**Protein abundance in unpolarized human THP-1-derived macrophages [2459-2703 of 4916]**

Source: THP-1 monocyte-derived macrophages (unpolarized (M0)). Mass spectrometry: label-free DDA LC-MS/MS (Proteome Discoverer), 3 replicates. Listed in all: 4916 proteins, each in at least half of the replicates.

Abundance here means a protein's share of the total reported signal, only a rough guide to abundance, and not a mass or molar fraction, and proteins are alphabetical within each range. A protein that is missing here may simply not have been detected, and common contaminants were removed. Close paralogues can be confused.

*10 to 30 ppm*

| Gene name | Accession | Description |
| --- | --- | --- |
| AARS2 | Q5JTZ9 | Alanine--tRNA ligase, mitochondrial |
| ABCB1 | P08183 | ATP-dependent translocase ABCB1 |
| ABCF3 | Q9NUQ8 | ATP-binding cassette sub-family F member 3 |
| ABR | Q12979 | Active breakpoint cluster region-related protein |
| ACOX3 | O15254 | Peroxisomal acyl-coenzyme A oxidase 3 |
| ACSL5 | Q9ULC5 | Long-chain-fatty-acid--CoA ligase 5 |
| ADD1 | P35611 | Alpha-adducin |
| ADD2 | P35612 | Beta-adducin |
| ADNP | Q9H2P0 | Activity-dependent neuroprotector homeobox protein |
| AGFG1 | P52594 | Arf-GAP domain and FG repeat-containing protein 1 |
| AGO1 | Q9UL18 | Protein argonaute-1 |
| AIF1 | P55008 | Allograft inflammatory factor 1 |
| AK6 | Q9Y3D8 | Adenylate kinase isoenzyme 6 |
| AKAP1 | Q92667 | A-kinase anchor protein 1, mitochondrial |
| ALG5 | Q9Y673 | Dolichyl-phosphate beta-glucosyltransferase |
| AP1S2 | P56377 | AP-1 complex subunit sigma-2 |
| ARFIP1 | P53367 | Arfaptin-1 |
| ARHGAP15 | Q53QZ3 | Rho GTPase-activating protein 15 |
| ARHGEF7 | Q14155 | Rho guanine nucleotide exchange factor 7 |
| ARID4B | Q4LE39 | AT-rich interactive domain-containing protein 4B |
| ARL1 | P40616 | ADP-ribosylation factor-like protein 1 |
| ARL8A | Q96BM9 | ADP-ribosylation factor-like protein 8A |
| ARMT1 | Q9H993 | Damage-control phosphatase ARMT1 |
| ATP6AP2 | O75787 | Renin receptor |
| ATP6V0A2 | Q9Y487 | V-type proton ATPase 116 kDa subunit a 2 |
| BPNT2 | Q9NX62 | Golgi-resident adenosine 3',5'-bisphosphate 3'-phosphatase |
| BUD31 | P41223 | Protein BUD31 homolog |
| C1orf122 | Q6ZSJ8 | Uncharacterized protein C1orf122 |
| C6orf120 | Q7Z4R8 | UPF0669 protein C6orf120 |
| CARM1 | Q86X55 | Histone-arginine methyltransferase CARM1 |
| CARS2 | Q9HA77 | Probable cysteine--tRNA ligase, mitochondrial |
| CASP3 | P42574 | Caspase-3 |
| CCDC6 | Q16204 | Coiled-coil domain-containing protein 6 |
| CCNDBP1 | O95273 | Cyclin-D1-binding protein 1 |
| CD109 | Q6YHK3 | CD109 antigen |
| CD70 | P32970 | CD70 antigen |
| CDC27 | P30260 | Cell division cycle protein 27 homolog |
| CHCHD4 | Q8N4Q1 | Mitochondrial intermembrane space import and assembly protein 40 |
| CLCN7 | P51798 | H(+)/Cl(-) exchange transporter 7 |
| CLPTM1 | O96005 | Putative lipid scramblase CLPTM1 |
| CLPTM1L | Q96KA5 | Lipid scramblase CLPTM1L |
| CLPX | O76031 | ATP-dependent clpX-like chaperone, mitochondrial |
| COA3 | Q9Y2R0 | Cytochrome c oxidase assembly factor 3 homolog, mitochondrial |
| COQ8A | Q8NI60 | Atypical kinase COQ8A, mitochondrial |
| CPVL | Q9H3G5 | Probable serine carboxypeptidase CPVL |
| CRABP1 | P29762 | Cellular retinoic acid-binding protein 1 |
| CREB1 | P16220 | Cyclic AMP-responsive element-binding protein 1 |
| CREG1 | O75629 | Protein CREG1 |
| CTR9 | Q6PD62 | RNA polymerase-associated protein CTR9 homolog |
| CYB5R1 | Q9UHQ9 | NADH-cytochrome b5 reductase 1 |
| DBR1 | Q9UK59 | Lariat debranching enzyme |
| DBT | P11182 | Lipoamide acyltransferase component of branched-chain alpha-keto acid dehydrogenase complex, mitochondrial |
| DCP1A | Q9NPI6 | mRNA-decapping enzyme 1A |
| DCTN3 | O75935 | Dynactin subunit 3 |
| DDAH2 | O95865 | Putative hydrolase DDAH2 |
| DDX47 | Q9H0S4 | Probable ATP-dependent RNA helicase DDX47 |
| DDX56 | Q9NY93 | Probable ATP-dependent RNA helicase DDX56 |
| DGKZ | Q13574 | Diacylglycerol kinase zeta |
| DHX38 | Q92620 | Pre-mRNA-splicing factor ATP-dependent RNA helicase PRP16 |
| DNAJA4 | Q8WW22 | DnaJ homolog subfamily A member 4 |
| DPAGT1 | Q9H3H5 | UDP-N-acetylglucosamine--dolichyl-phosphate N-acetylglucosaminephosphotransferase |
| DR1 | Q01658 | Protein Dr1 |
| DROSHA | Q9NRR4 | Ribonuclease 3 |
| DUS3L | Q96G46 | tRNA-dihydrouridine(47) synthase [NAD(P)(+)]-like |
| DYNLRB1 | Q9NP97 | Dynein light chain roadblock-type 1 |
| EGLN1 | Q9GZT9 | Egl nine homolog 1 |
| ENOPH1 | Q9UHY7 | Enolase-phosphatase E1 |
| ERGIC2 | Q96RQ1 | Endoplasmic reticulum-Golgi intermediate compartment protein 2 |
| EVI2B | P34910 | Protein EVI2B |
| EXOC1 | Q9NV70 | Exocyst complex component 1 |
| EXOSC4 | Q9NPD3 | Exosome complex component RRP41 |
| EXOSC8 | Q96B26 | Exosome complex component RRP43 |
| FCGRT | P55899 | IgG receptor FcRn large subunit p51 |
| FMNL2 | Q96PY5 | Formin-like protein 2 |
| FMR1 | Q06787 | Fragile X messenger ribonucleoprotein 1 |
| FNDC3A | Q9Y2H6 | Fibronectin type-III domain-containing protein 3A |
| FNTA | P49354 | Protein farnesyltransferase/geranylgeranyltransferase type-1 subunit alpha |
| FRG1 | Q14331 | Protein FRG1 |
| GDAP2 | Q9NXN4 | Ganglioside-induced differentiation-associated protein 2 |
| GEMIN5 | Q8TEQ6 | Gem-associated protein 5 |
| GID8 | Q9NWU2 | Glucose-induced degradation protein 8 homolog |
| GIT1 | Q9Y2X7 | ARF GTPase-activating protein GIT1 |
| GNAS | Q5JWF2 | Guanine nucleotide-binding protein G(s) subunit alpha isoforms XLas |
| GOPC | Q9HD26 | Golgi-associated PDZ and coiled-coil motif-containing protein |
| GOSR1 | O95249 | Golgi SNAP receptor complex member 1 |
| HCCS | P53701 | Holocytochrome c-type synthase |
| HEATR3 | Q7Z4Q2 | HEAT repeat-containing protein 3 |
| HELZ2 | Q9BYK8 | 3'-5' exoribonuclease HELZ2 |
| HIBADH | P31937 | 3-hydroxyisobutyrate dehydrogenase, mitochondrial |
| HIBCH | Q6NVY1 | 3-hydroxyisobutyryl-CoA hydrolase, mitochondrial |
| HK3 | P52790 | Hexokinase-3 |
| HS1BP3 | Q53T59 | HCLS1-binding protein 3 |
| HSF1 | Q00613 | Heat shock factor protein 1 |
| HYI | Q5T013 | Putative hydroxypyruvate isomerase |
| IFIT1 | P09914 | Antiviral innate immune response effector IFIT1 |
| IFT25 | Q9Y547 | Intraflagellar transport protein 25 homolog |
| IL18 | Q14116 | Interleukin-18 |
| IQGAP2 | Q13576 | Ras GTPase-activating-like protein IQGAP2 |
| IRAK4 | Q9NWZ3 | Interleukin-1 receptor-associated kinase 4 |
| ISOC1 | Q96CN7 | Isochorismatase domain-containing protein 1 |
| ITGA1 | P56199 | Integrin alpha-1 |
| ITPA | Q9BY32 | Inosine triphosphate pyrophosphatase |
| ITPRIP | Q8IWB1 | Inositol 1,4,5-trisphosphate receptor-interacting protein |
| JAGN1 | Q8N5M9 | Protein jagunal homolog 1 |
| KBTBD11 | O94819 | Kelch repeat and BTB domain-containing protein 11 |
| KTI12 | Q96EK9 | Protein KTI12 homolog |
| LANCL1 | O43813 | Glutathione S-transferase LANCL1 |
| LRCH3 | Q96II8 | DISP complex protein LRCH3 |
| MAK16 | Q9BXY0 | Protein MAK16 homolog |
| MAP2K3 | P46734 | Dual specificity mitogen-activated protein kinase kinase 3 |
| MAPKAPK3 | Q16644 | MAP kinase-activated protein kinase 3 |
| MAPRE2 | Q15555 | Microtubule-associated protein RP/EB family member 2 |
| MCEMP1 | Q8IX19 | Mast cell-expressed membrane protein 1 |
| MCMBP | Q9BTE3 | Mini-chromosome maintenance complex-binding protein |
| MECP2 | P51608 | Methyl-CpG-binding protein 2 |
| MEPCE | Q7L2J0 | 7SK snRNA methylphosphate capping enzyme |
| MGAT2 | Q10469 | Alpha-1,6-mannosyl-glycoprotein 2-beta-N-acetylglucosaminyltransferase |
| MIA2 | Q96PC5 | Melanoma inhibitory activity protein 2 |
| MMS19 | Q96T76 | MMS19 nucleotide excision repair protein homolog |
| MPC2 | O95563 | Mitochondrial pyruvate carrier 2 |
| MPP1 | Q00013 | 55 kDa erythrocyte membrane protein |
| MRPL13 | Q9BYD1 | Large ribosomal subunit protein uL13m |
| MRPL16 | Q9NX20 | Large ribosomal subunit protein uL16m |
| MRPL2 | Q5T653 | Large ribosomal subunit protein uL2m |
| MRPL38 | Q96DV4 | Large ribosomal subunit protein mL38 |
| MRPL39 | Q9NYK5 | Large ribosomal subunit protein mL39 |
| MRPL4 | Q9BYD3 | Large ribosomal subunit protein uL4m |
| MRPL41 | Q8IXM3 | Large ribosomal subunit protein mL41 |
| MRPL49 | Q13405 | Large ribosomal subunit protein mL49 |
| MSH2 | P43246 | DNA mismatch repair protein Msh2 |
| MT-ATP8 | P03928 | ATP synthase F(0) complex subunit 8 |
| MVD | P53602 | Diphosphomevalonate decarboxylase |
| MYCBP2 | O75592 | E3 ubiquitin-protein ligase MYCBP2 |
| MYO1B | O43795 | Unconventional myosin-Ib |
| NAA25 | Q14CX7 | N-alpha-acetyltransferase 25, NatB auxiliary subunit |
| NAB2 | Q15742 | NGFI-A-binding protein 2 |
| NAT1 | P18440 | Arylamine N-acetyltransferase 1 |
| NCAPG | Q9BPX3 | Condensin complex subunit 3 |
| NCBP2 | P52298 | Nuclear cap-binding protein subunit 2 |
| NCK1 | P16333 | SH2/SH3 adapter protein NCK1 |
| NDUFA2 | O43678 | NADH dehydrogenase [ubiquinone] 1 alpha subcomplex subunit 2 |
| NDUFB3 | O43676 | NADH dehydrogenase [ubiquinone] 1 beta subcomplex subunit 3 |
| NDUFB7 | P17568 | NADH dehydrogenase [ubiquinone] 1 beta subcomplex subunit 7 |
| NDUFB8 | O95169 | NADH dehydrogenase [ubiquinone] 1 beta subcomplex subunit 8, mitochondrial |
| NDUFC2 | O95298 | NADH dehydrogenase [ubiquinone] 1 subunit C2 |
| NEK6 | Q9HC98 | Serine/threonine-protein kinase Nek6 |
| NEU1 | Q99519 | Sialidase-1 |
| NIPSNAP1 | Q9BPW8 | Protein NipSnap homolog 1 |
| NIT1 | Q86X76 | Deaminated glutathione amidase |
| NPC1 | O15118 | NPC intracellular cholesterol transporter 1 |
| NUP107 | P57740 | Nuclear pore complex protein Nup107 |
| NUP35 | Q8NFH5 | Nucleoporin NUP35 |
| OTULIN | Q96BN8 | Ubiquitin thioesterase otulin |
| PAF1 | Q8N7H5 | RNA polymerase II-associated factor 1 homolog |
| PAIP1 | Q9H074 | Polyadenylate-binding protein-interacting protein 1 |
| PAIP2 | Q9BPZ3 | Polyadenylate-binding protein-interacting protein 2 |
| PCID2 | Q5JVF3 | PCI domain-containing protein 2 |
| PDCL3 | Q9H2J4 | Phosducin-like protein 3 |
| PDE12 | Q6L8Q7 | 2',5'-phosphodiesterase 12 |
| PEX19 | P40855 | Peroxisomal biogenesis factor 19 |
| PGGT1B | P53609 | Geranylgeranyl transferase type-1 subunit beta |
| PGK2 | P07205 | Phosphoglycerate kinase 2 |
| PLD4 | Q96BZ4 | 5'-3' exonuclease PLD4 |
| PLEKHA2 | Q9HB19 | Pleckstrin homology domain-containing family A member 2 |
| POLDIP2 | Q9Y2S7 | Polymerase delta-interacting protein 2 |
| PPP1R14B | Q96C90 | Protein phosphatase 1 regulatory subunit 14B |
| PPP1R18 | Q6NYC8 | Phostensin |
| PPP1R8 | Q12972 | Nuclear inhibitor of protein phosphatase 1 |
| PPP2R1B | P30154 | Serine/threonine-protein phosphatase 2A 65 kDa regulatory subunit A beta isoform |
| PPP4R3A | Q6IN85 | Serine/threonine-protein phosphatase 4 regulatory subunit 3A |
| PRKAB1 | Q9Y478 | 5'-AMP-activated protein kinase subunit beta-1 |
| PRKCB | P05771 | Protein kinase C beta type |
| PRPS2 | P11908 | Ribose-phosphate pyrophosphokinase 2 |
| PSTPIP1 | O43586 | Proline-serine-threonine phosphatase-interacting protein 1 |
| PTGR1 | Q14914 | Prostaglandin reductase 1 |
| PTGS2 | P35354 | Prostaglandin G/H synthase 2 |
| PTP4A2 | Q12974 | Protein tyrosine phosphatase type IVA 2 |
| PTPN23 | Q9H3S7 | Tyrosine-protein phosphatase non-receptor type 23 |
| PYCR3 | Q53H96 | Pyrroline-5-carboxylate reductase 3 |
| RAB5A | P20339 | Ras-related protein Rab-5A |
| RBBP5 | Q15291 | Retinoblastoma-binding protein 5 |
| RBM27 | Q9P2N5 | RNA-binding protein 27 |
| RBM6 | P78332 | RNA-binding protein 6 |
| REEP5 | Q00765 | Receptor expression-enhancing protein 5 |
| REL | Q04864 | Proto-oncogene c-Rel |
| RGCC | Q9H4X1 | Regulator of cell cycle RGCC |
| RIGI | O95786 | Antiviral innate immune response receptor RIG-I |
| RLF | Q13129 | Zinc finger protein Rlf |
| RNF40 | O75150 | E3 ubiquitin-protein ligase BRE1B |
| RPL26L1 | Q9UNX3 | Ribosomal protein uL24-like |
| RPL7L1 | Q6DKI1 | Ribosomal protein uL30-like |
| RRAGC | Q9HB90 | Ras-related GTP-binding protein C |
| RRP15 | Q9Y3B9 | RRP15-like protein |
| SAP30BP | Q9UHR5 | SAP30-binding protein |
| SDE2 | Q6IQ49 | Splicing regulator SDE2 |
| SH3PXD2B | A1X283 | SH3 and PX domain-containing protein 2B |
| SHC1 | P29353 | SHC-transforming protein 1 |
| SIL1 | Q9H173 | Nucleotide exchange factor SIL1 |
| SKIC3 | Q6PGP7 | Superkiller complex protein 3 |
| SKIC8 | Q9GZS3 | Superkiller complex protein 8 |
| SLC16A1 | P53985 | Monocarboxylate transporter 1 |
| SLC1A4 | P43007 | Neutral amino acid transporter A |
| SLC35B2 | Q8TB61 | Adenosine 3'-phospho 5'-phosphosulfate transporter 1 |
| SLC38A10 | Q9HBR0 | Solute carrier family 38 member 10 |
| SLC67A1 | Q96BI1 | Solute carrier family 67 member A1 |
| SNX18 | Q96RF0 | Sorting nexin-18 |
| SQLE | Q14534 | Squalene monooxygenase |
| SSR1 | P43307 | Translocon-associated protein subunit alpha |
| SSR3 | Q9UNL2 | Translocon-associated protein subunit gamma |
| SSU72 | Q9NP77 | RNA polymerase II subunit A C-terminal domain phosphatase SSU72 |
| STAT6 | P42226 | Signal transducer and activator of transcription 6 |
| STAU1 | O95793 | Double-stranded RNA-binding protein Staufen homolog 1 |
| STK3 | Q13188 | Serine/threonine-protein kinase 3 |
| SURF6 | O75683 | Surfeit locus protein 6 |
| TBC1D8B | Q0IIM8 | TBC1 domain family member 8B |
| TBL3 | Q12788 | Transducin beta-like protein 3 |
| TFB2M | Q9H5Q4 | Dimethyladenosine transferase 2, mitochondrial |
| THOC7 | Q6I9Y2 | THO complex subunit 7 |
| TLR2 | O60603 | Toll-like receptor 2 |
| TMEM165 | Q9HC07 | Putative divalent cation/proton antiporter TMEM165 |
| TMEM192 | Q8IY95 | Transmembrane protein 192 |
| TNFAIP8L2 | Q6P589 | Tumor necrosis factor alpha-induced protein 8-like protein 2 |
| TOR1AIP2 | Q8NFQ8 | Torsin-1A-interacting protein 2 |
| TP53BP1 | Q12888 | TP53-binding protein 1 |
| TP53RK | Q96S44 | EKC/KEOPS complex subunit TP53RK |
| TRAPPC4 | Q9Y296 | Trafficking protein particle complex subunit 4 |
| TRAPPC8 | Q9Y2L5 | Trafficking protein particle complex subunit 8 |
| TRIM33 | Q9UPN9 | E3 ubiquitin-protein ligase TRIM33 |
| TSC22D2 | O75157 | TSC22 domain family protein 2 |
| TSR1 | Q2NL82 | Pre-rRNA-processing protein TSR1 homolog |
| TWF1 | Q12792 | Twinfilin-1 |
| TXN2 | Q99757 | Thioredoxin, mitochondrial |
| TXNRD2 | Q9NNW7 | Thioredoxin reductase 2, mitochondrial |
| UBE2E2 | Q96LR5 | Ubiquitin-conjugating enzyme E2 E2 |
| UBE2G2 | P60604 | Ubiquitin-conjugating enzyme E2 G2 |
| UBE2J1 | Q9Y385 | Ubiquitin-conjugating enzyme E2 J1 |
| UBE2O | Q9C0C9 | (E3-independent) E2 ubiquitin-conjugating enzyme |
| UBR7 | Q8N806 | Putative E3 ubiquitin-protein ligase UBR7 |
| UBXN7 | O94888 | UBX domain-containing protein 7 |
| VAMP3 | Q15836 | Vesicle-associated membrane protein 3 |
| VPS16 | Q9H269 | Vacuolar protein sorting-associated protein 16 homolog |
| WDR43 | Q15061 | WD repeat-containing protein 43 |
| WDR91 | A4D1P6 | WD repeat-containing protein 91 |
| XIAP | P98170 | E3 ubiquitin-protein ligase XIAP |
| ZC3H4 | Q9UPT8 | Zinc finger CCCH domain-containing protein 4 |